MSMEG_0469, Transcriptional regulatory protein PadR in Mycolicibacterium smegmatis

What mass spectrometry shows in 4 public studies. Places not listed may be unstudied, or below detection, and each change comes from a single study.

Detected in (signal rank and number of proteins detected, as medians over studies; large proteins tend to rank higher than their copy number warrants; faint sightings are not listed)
cultured cells  rank 820 of 3600 (3 studies, 560 to 2400)

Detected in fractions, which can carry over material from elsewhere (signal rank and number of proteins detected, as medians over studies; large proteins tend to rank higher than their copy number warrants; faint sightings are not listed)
cultured cells, ribosomes  rank 850 of 3100 (1 study)

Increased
zinc-limited vs zinc-replete medium — Mycolicibacterium smegmatis mc2155 wild-type cultures — quantified only in WT zinc-limited (n=3)
heat shock 45 °C for 3 h vs 37 °C, wild type — Mycolicibacterium smegmatis MC2 155 cultures grown in 7H9 medium — 1.7× (n=3)